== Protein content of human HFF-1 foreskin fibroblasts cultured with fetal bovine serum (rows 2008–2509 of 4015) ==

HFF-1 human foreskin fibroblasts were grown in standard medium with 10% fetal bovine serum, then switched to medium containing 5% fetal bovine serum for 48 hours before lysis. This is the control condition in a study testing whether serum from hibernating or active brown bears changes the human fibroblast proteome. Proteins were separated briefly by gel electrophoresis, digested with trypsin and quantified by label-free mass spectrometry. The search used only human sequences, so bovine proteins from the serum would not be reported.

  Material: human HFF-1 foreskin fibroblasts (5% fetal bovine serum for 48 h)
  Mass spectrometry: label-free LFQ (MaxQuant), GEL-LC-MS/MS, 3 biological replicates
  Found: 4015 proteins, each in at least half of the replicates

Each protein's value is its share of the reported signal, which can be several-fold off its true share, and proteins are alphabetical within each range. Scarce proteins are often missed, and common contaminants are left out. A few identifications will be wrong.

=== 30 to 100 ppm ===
AAK1 [Q2M2I8]; ABCD3 [P28288]; ABCF2 [Q9UG63]; ABR [Q12979]; ACAP2 [Q15057]; ACBD3 [Q9H3P7]; ACIN1 [Q9UKV3]; ACOT8 [O14734]; ACOX1 [Q15067]; ACSL1 [P33121]; ACSL4 [O60488]; ADPGK [Q9BRR6].
AFAP1 [Q8N556]; AGPS [O00116]; AIFM1 [O95831]; AK5 [Q9Y6K8]; AKT1 [P31749]; ALAD [P13716]; ALDH16A1 [Q8IZ83]; ANKLE2 [Q86XL3]; ANKRD13A [Q8IZ07]; ANO6 [Q4KMQ2]; AP1S2 [P56377]; APBA1 [Q02410].
APOL2 [Q9BQE5]; AQR [O60306]; ARAP1 [Q96P48]; ARF1 [P84077]; ARFGAP3 [Q9NP61]; ARHGAP17 [Q68EM7]; ARHGAP18 [Q8N392]; ARL2BP [Q9Y2Y0]; ARL6IP5 [O75915]; ARMC6 [Q6NXE6]; ARMC9 [Q7Z3E5]; ARMCX3 [Q9UH62].
ARMT1 [Q9H993]; ATP13A1 [Q9HD20]; ATXN2 [Q99700]; BCAR1 [P56945]; BCCIP [Q9P287]; BCL2L13 [Q9BXK5]; BRK1 [Q8WUW1]; C1QTNF3 [Q9BXJ4]; CACNA2D1 [P54289]; CARS2 [Q9HA77]; CAT [P04040]; CCAR1 [Q8IX12].
CCDC124 [Q96CT7]; CCDC50 [Q8IVM0]; CCDC80 [Q76M96]; CD248 [Q9HCU0]; CDH13 [P55290]; CDK11B/CDK11A [P21127]; CDK5 [Q00535]; CDK5RAP3 [Q96JB5]; CDK6 [Q00534]; CEMIP2 [Q9UHN6]; CHCHD2/CHCHD2P9 [Q9Y6H1]; CHD1L [Q86WJ1].
CHERP [Q8IWX8]; CHID1 [Q9BWS9]; CHMP1B [Q7LBR1]; CHMP2A [O43633]; CHMP5 [Q9NZZ3]; CHTOP [Q9Y3Y2]; CIAPIN1 [Q6FI81]; CIP2A [Q8TCG1]; CKB [P12277]; CLINT1 [Q14677]; CLPP [Q16740]; CNOT9 [Q92600].
CNPY3 [Q9BT09]; COASY [Q13057]; COG5 [Q9UP83]; COL11A1 [P12107]; COL12A1 [Q99715]; COL2A1 [P02458]; COL5A1 [P20908]; COMMD1 [Q8N668]; COMMD9 [Q9P000]; COX7A2 [P14406]; CPSF1 [Q10570]; CSK [P41240].
CTBP2 [P56545]; CTSK [P43235]; CTSL [P07711]; CYGB [Q8WWM9]; DAP3 [P51398]; DCAKD [Q8WVC6]; DCPS [Q96C86]; DCTN5 [Q9BTE1]; DCXR [Q7Z4W1]; DDX23 [Q9BUQ8]; DDX50 [Q9BQ39]; DEGS1 [O15121].
DENND10/DENND10P1 [Q8TCE6]; DERA [Q9Y315]; DFFA [O00273]; DHX57 [Q6P158]; DNAJA4 [Q8WW22]; DNAJC3 [Q13217]; DNAJC5 [Q9H3Z4]; DNAJC9 [Q8WXX5]; DNMT1 [P26358]; DPM3 [Q9P2X0]; DST [Q03001]; ECI2 [O75521].
EHD3 [Q9NZN3]; EHD4 [Q9H223]; EIF1AX [P47813]; EIF2AK4 [Q9P2K8]; EIF2B2 [P49770]; EIF2B3 [Q9NR50]; EIF2B4 [Q9UI10]; ELAC2 [Q9BQ52]; EMC2 [Q15006]; EMC4 [Q5J8M3]; EMILIN1 [Q9Y6C2]; EML4 [Q9HC35].
EPS15L1 [Q9UBC2]; EPS8 [Q12929]; EPS8L2 [Q9H6S3]; ERAP1 [Q9NZ08]; ERI3 [O43414]; ESYT2 [A0FGR8]; EXOC2 [Q96KP1]; EXOC4 [Q96A65]; EXOSC2 [Q13868]; EXOSC4 [Q9NPD3]; EXOSC6 [Q5RKV6]; FADS2 [O95864].
FAM50A [Q14320]; FAM98A [Q8NCA5]; FAS [P25445]; FAT1 [Q14517]; FBXO22 [Q8NEZ5]; FKBP15 [Q5T1M5]; FOCAD [Q5VW36]; GAA [P10253]; GALE [Q14376]; GALNT2 [Q10471]; GAR1 [Q9NY12]; GFM1 [Q96RP9].
GLMP [Q8WWB7]; GMPR2 [Q9P2T1]; GNL3 [Q9BVP2]; GOPC [Q9HD26]; GORASP2 [Q9H8Y8]; GSDME [O60443]; GSTZ1 [O43708]; H1-2 [P16403]; HACD3 [Q9P035]; HBS1L [Q9Y450]; HCFC1 [P51610]; HDHD2 [Q9H0R4].
HDHD5 [Q9BXW7]; HEBP2 [Q9Y5Z4]; HEMK2 [Q9Y5N5]; HIGD1A/HIGD1C [Q9Y241]; HINT2 [Q9BX68]; HIP1 [O00291]; HMBS [P08397]; HMGCS1 [Q01581]; HOOK3 [Q86VS8]; HSPA13 [P48723]; HSPB8 [Q9UJY1]; IFIT5 [Q13325].
IKBKB [O14920]; ILKAP [Q9H0C8]; INPPL1 [O15357]; INTS13 [Q9NVM9]; IPO11 [Q9UI26]; IQSEC1 [Q6DN90]; IREB2 [P48200]; ISOC1 [Q96CN7]; JAK1 [P23458]; KDELR2 [P33947]; KDM1A [O60341]; KGD4 [P82909].
KIF15 [Q9NS87]; KIF2A [O00139]; KPNA6 [O60684]; KRT7 [P08729]; LACTB2 [Q53H82]; LAMB1 [P07942]; LAMTOR4 [Q0VGL1]; LAMTOR5 [O43504]; LANCL1 [O43813]; LARP4 [Q71RC2]; LARP4B [Q92615]; LDLR [P01130].
LEMD2 [Q8NC56]; LMOD1 [P29536]; LNPK [Q9C0E8]; LOX [P28300]; LPCAT2 [Q7L5N7]; LRRC15 [Q8TF66]; LRRC57 [Q8N9N7]; LRRC7 [Q96NW7]; LSM1 [O15116]; LSM4 [Q9Y4Z0]; LSM8 [O95777]; LUZP1 [Q86V48].
LXN [Q9BS40]; LYPLAL1 [Q5VWZ2]; LYRM4 [Q9HD34]; MAGED2 [Q9UNF1]; MAN1B1 [Q9UKM7]; METTL1 [Q9UBP6]; MMAB [Q96EY8]; MMP1 [P03956]; MMP2 [P08253]; MOCS2 [O96007]; MPST [P25325]; MRE11 [P49959].
MRPL13 [Q9BYD1]; MRPL18 [Q9H0U6]; MRPL22 [Q9NWU5]; MRPL24 [Q96A35]; MRPL27 [Q9P0M9]; MRPL37 [Q9BZE1]; MRPL38 [Q96DV4]; MRPL39 [Q9NYK5]; MRPL40 [Q9NQ50]; MRPL41 [Q8IXM3]; MRPL45 [Q9BRJ2]; MRPL55 [Q7Z7F7].
MRPL57 [Q9BQC6]; MRPS11 [P82912]; MRPS14 [O60783]; MRPS15 [P82914]; MRPS16 [Q9Y3D3]; MRPS22 [P82650]; MRPS25 [P82663]; MRPS26 [Q9BYN8]; MRPS27 [Q92552]; MRPS28 [Q9Y2Q9]; MRPS34 [P82930]; MSH2 [P43246].
MSRB3 [Q8IXL7]; MT-ND5 [P03915]; MTDH [Q86UE4]; MTREX [P42285]; MTX1 [Q13505]; MTX2 [O75431]; MVK [Q03426]; MYD88 [Q99836]; MYG1 [Q9HB07]; MYH10 [P35580]; MYO6 [Q9UM54]; NAA25 [Q14CX7].
NAE1 [Q13564]; NAPG [Q99747]; NCAPG [Q9BPX3]; NDRG1 [Q92597]; NDUFA12 [Q9UI09]; NDUFA7 [O95182]; NDUFAF4 [Q9P032]; NDUFB7 [P17568]; NDUFB8 [O95169]; NEMF [O60524]; NFU1 [Q9UMS0]; NIF3L1 [Q9GZT8].
NIT1 [Q86X76]; NLN [Q9BYT8]; NME3 [Q13232]; NOC2L [Q9Y3T9]; NOL6 [Q9H6R4]; NRAS [P01111]; NRM [Q8IXM6]; NRP1 [O14786]; NT5DC1 [Q5TFE4]; NUBP2 [Q9Y5Y2]; NUCB2 [P80303]; NUDT2 [P50583].
NUMA1 [Q14980]; NUP107 [P57740]; NUP133 [Q8WUM0]; NUP153 [P49790]; NUP155 [O75694]; NUP188 [Q5SRE5]; NUP35 [Q8NFH5]; NUP88 [Q99567]; NUP98 [P52948]; OGA [O60502]; OGFR [Q9NZT2]; OGT [O15294].
OPA1 [O60313]; OSBPL3 [Q9H4L5]; OSBPL9 [Q96SU4]; OVCA2 [Q8WZ82]; OXCT1 [P55809]; PACS1 [Q6VY07]; PARP4 [Q9UKK3]; PAXX [Q9BUH6]; PBXIP1 [Q96AQ6]; PCID2 [Q5JVF3]; PCM1 [Q15154]; PCOLCE [Q15113].
PDLIM2 [Q96JY6]; PDS5A [Q29RF7]; PDXDC1 [Q6P996]; PELO [Q9BRX2]; PES1 [O00541]; PFDN1 [O60925]; PFDN4 [Q9NQP4]; PGAM5 [Q96HS1]; PGP [A6NDG6]; PHLDA2 [Q53GA4]; PHLDB1 [Q86UU1]; PI4K2A [Q9BTU6].
PIGK [Q92643]; PIGS [Q96S52]; PIP4P1 [Q86T03]; PLCG1 [P19174]; PLD3 [Q8IV08]; PLXNB2 [O15031]; PML [P29590]; PMM1 [Q92871]; PMPCA [Q10713]; POGLUT3 [Q7Z4H8]; POLDIP2 [Q9Y2S7]; POLR2G [P62487].
POLR2H [P52434]; POLR2L [P62875]; POP1 [Q99575]; PPCS [Q9HAB8]; PPID [Q08752]; PPIF [P30405]; PPM1F [P49593]; PPP3CA [Q08209]; PPP4C [P60510]; PPP4R1 [Q8TF05]; PPP5C [P53041]; PPT1 [P50897].
PRCP [P42785]; PRKAA1 [Q13131]; PRPF31 [Q8WWY3]; PRPF6 [O94906]; PRPSAP1 [Q14558]; PRXL2B [Q8TBF2]; PSMB9 [P28065]; PSMG1 [O95456]; PSMG3 [Q9BT73]; PTPN1 [P18031]; PTPN12 [Q05209]; PUM1 [Q14671].
PURB [Q96QR8]; PYCR3 [Q53H96]; QKI [Q96PU8]; RAB22A [Q9UL26]; RAB29 [O14966]; RAB4A [P20338]; RAB8B [Q92930]; RABGGTB [P53611]; RAD23A [P54725]; RAD50 [Q92878]; RAE1 [P78406]; RANBP2 [P49792].
RBM4/RBM4B [Q9BWF3]; RELA [Q04206]; RFC5 [P40937]; ROCK1 [Q13464]; RPF2 [Q9H7B2]; RPL7L1 [Q6DKI1]; RPRD1B [Q9NQG5]; RRP1 [P56182]; RRP12 [Q5JTH9]; RTL8C/RTL8B [A6ZKI3]; SAMD4B [Q5PRF9]; SAMM50 [Q9Y512].
SAP18 [O00422]; SCAF8 [Q9UPN6]; SCAMP1 [O15126]; SCAMP4 [Q969E2]; SDC1 [P18827]; SEC23B [Q15437]; SEH1L [Q96EE3]; SF3B5 [Q9BWJ5]; SGCD [Q92629]; SH3BP4 [Q9P0V3]; SH3KBP1 [Q96B97]; SKIC2 [Q15477].
SKIC3 [Q6PGP7]; SLAIN2 [Q9P270]; SLC12A4 [Q9UP95]; SLC25A10 [Q9UBX3]; SLC25A22 [Q9H936]; SLC25A4 [P12235]; SLC2A1 [P11166]; SLC35B2 [Q8TB61]; SLC7A1 [P30825]; SLC7A5 [Q01650]; SMARCA5 [O60264]; SMARCC1 [Q92922].
SMARCC2 [Q8TAQ2]; SMCHD1 [A6NHR9]; SMU1 [Q2TAY7]; SNX17 [Q15036]; SNX9 [Q9Y5X1]; SOAT1 [P35610]; SPATS2L [Q9NUQ6]; SPC24 [Q8NBT2]; SPECC1L [Q69YQ0]; SRA1 [Q9HD15]; SRGAP1 [Q7Z6B7]; SRP19 [P09132].
SRRM2 [Q9UQ35]; SRSF5 [Q13243]; SRSF6 [Q13247]; SRXN1 [Q9BYN0]; STAU1 [O95793]; STRIP1 [Q5VSL9]; STRN3 [Q13033]; STT3B [Q8TCJ2]; STX4 [Q12846]; STX5 [Q13190]; STXBP3 [O00186]; SUMO1 [P63165].
SWAP70 [Q9UH65]; TAPBP [O15533]; TBC1D13 [Q9NVG8]; TBC1D5 [Q92609]; TBCD [Q9BTW9]; TBL3 [Q12788]; TCAF1 [Q9Y4C2]; TCEA1 [P23193]; TES [Q9UGI8]; TGFB1I1 [O43294]; TGOLN2 [O43493]; THOC2 [Q8NI27].
TIAL1 [Q01085]; TIMM50 [Q3ZCQ8]; TKFC [Q3LXA3]; TLN2 [Q9Y4G6]; TM9SF2 [Q99805]; TM9SF3 [Q9HD45]; TMA16 [Q96EY4]; TMED1 [Q13445]; TMEM126A [Q9H061]; TMEM214 [Q6NUQ4]; TMEM70 [Q9BUB7]; TMF1 [P82094].
TMPO [P42166]; TMSB10 [P63313]; TMX2 [Q9Y320]; TMX4 [Q9H1E5]; TNKS1BP1 [Q9C0C2]; TNPO2 [O14787]; TNS3 [Q68CZ2]; TOM1 [O60784]; TOP2B [Q02880]; TOR1A [O14656]; TOR1AIP1 [Q5JTV8]; TOR4A [Q9NXH8].
TP53RK [Q96S44]; TPMT [P51580]; TPR [P12270]; TRAM2 [Q15035]; TRIO [O75962]; TRIP13 [Q15645]; TRIR [Q9BQ61]; TSFM [P43897]; TSR1 [Q2NL82]; TTLL12 [Q14166]; TUBGCP2 [Q9BSJ2]; TUSC3 [Q13454].
TXLNA [P40222]; UBA3 [Q8TBC4]; UBE2T [Q9NPD8]; UBE2Z [Q9H832]; UBE3C [Q15386]; UBQLN2 [Q9UHD9]; UBR4 [Q5T4S7]; UBTF [P17480]; UFM1 [P61960]; UHRF1 [Q96T88]; UPF2 [Q9HAU5]; UQCR10 [Q9UDW1].
VMA12 [Q8N511]; VPS11 [Q9H270]; VPS16 [Q9H269]; VPS18 [Q9P253]; VPS26B [Q4G0F5]; VPS26C [O14972]; VPS35L [Q7Z3J2]; VPS4B [O75351]; VTI1B [Q9UEU0]; WDR18 [Q9BV38]; WDR5 [P61964]; WDR77 [Q9BQA1].
WDR82 [Q6UXN9]; WFS1 [O76024]; WNT5A [P41221]; XPO5 [Q9HAV4]; XPO7 [Q9UIA9]; YBX3 [P16989]; YTHDF3/YTHDF1 [Q7Z739]; ZFR [Q96KR1]; ZNF326 [Q5BKZ1]; ZW10 [O43264].